# Myocardin-related transcription factor B (EGK_12521) in Macaca mulatta

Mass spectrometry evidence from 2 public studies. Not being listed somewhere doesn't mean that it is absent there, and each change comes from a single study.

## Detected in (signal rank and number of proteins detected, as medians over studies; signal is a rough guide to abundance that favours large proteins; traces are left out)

* superior temporal gyrus: no. 2300 of 6000 (1 study)
* supramarginal gyrus: no. 2700 of 6200 (1 study)
* lung: no. 3000 of 6200 (1 study)
* hypothalamus: no. 3400 of 6100 (1 study)

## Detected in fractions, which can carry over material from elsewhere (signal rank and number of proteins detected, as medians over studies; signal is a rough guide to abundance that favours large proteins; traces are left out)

* prefrontal cortex, heat-stable fraction: no. 310 of 1200 (1 study)